TG 20:0_32:3

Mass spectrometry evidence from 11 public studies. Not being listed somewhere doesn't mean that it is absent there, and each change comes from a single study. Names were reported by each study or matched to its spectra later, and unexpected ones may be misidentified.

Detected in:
• blood plasma (Homo sapiens)	4 studies
• blood serum (Homo sapiens)	1 study
• umbilical cord blood plasma (Homo sapiens)	1 study
• A549 cells (Homo sapiens)	1 study
• blood plasma (Mus musculus)	1 study
• liver (Mus musculus)	1 study
• white adipose tissue (Myotis lucifugus)	1 study

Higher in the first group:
• long-chain triglyceride ketogenic diet vs control diet — plasma of mice bearing A375 human melanoma xenografts — 2.1-fold (n=11)
• long-chain triglyceride ketogenic diet vs control diet — plasma of mice bearing WM3000 human melanoma xenografts — 2.7-fold (n=12)
• LCT-MCT ketogenic diet vs control diet — plasma of mice bearing WM3000 human melanoma xenografts — 2.1-fold (n=12)
• long-chain triglyceride ketogenic diet vs control diet — plasma of mice bearing WM47 human melanoma xenografts — 1.5-fold (n=7)
• TLR3 ligand (48 h) vs no ligand, both preloaded with acetylated LDL — bone marrow-derived macrophages from male C57BL/6J mice — 3.3-fold (n=4)
• TLR4 ligand (48 h) vs no ligand, both preloaded with acetylated LDL — bone marrow-derived macrophages from male C57BL/6J mice — 7.4-fold (n=4)
• TLR7 ligand (48 h) vs no ligand, both preloaded with acetylated LDL — bone marrow-derived macrophages from male C57BL/6J mice — 6-fold (n=4)
• TLR9 ligand (48 h) vs no ligand, both preloaded with acetylated LDL — bone marrow-derived macrophages from male C57BL/6J mice — 1.6-fold (n=4)